Trypanosoma brucei Tb927.9.10770, polyadenylate-binding protein 2

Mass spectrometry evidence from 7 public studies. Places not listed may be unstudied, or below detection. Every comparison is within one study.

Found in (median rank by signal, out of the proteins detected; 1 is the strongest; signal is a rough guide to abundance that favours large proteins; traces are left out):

* bloodstream form  no. 36 of 3900 (1 study)
* cultured cells  no. 74 of 3700 (4 studies, 42 to 99)

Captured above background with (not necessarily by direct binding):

* eYFP-MVP1 pull-down vs untagged parental control, Triton X-100 low salt — anti-GFP pull-downs from procyclic-form Trypanosoma brucei brucei cells — 20x (n=3)
* XRNA-mNeonGreen pull-down vs untagged wild-type cells — mNeonGreen-trap pull-downs from cryomilled procyclic Trypanosoma brucei cells — 5.4x (n=4)